A0A287PUD3 (Uncharacterized protein) in Hordeum vulgare

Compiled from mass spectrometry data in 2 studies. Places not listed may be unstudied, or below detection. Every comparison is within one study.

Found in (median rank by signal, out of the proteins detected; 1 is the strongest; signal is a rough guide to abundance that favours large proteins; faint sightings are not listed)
• shoot  no. 1100 of 1800 (1 study)
• root tip  no. 1900 of 3900 (1 study)
• root  no. 1300 of 1900 (1 study)

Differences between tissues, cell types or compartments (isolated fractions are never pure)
• shoot vs root, untreated [Hordeum vulgare]: 2.2x higher (n=3)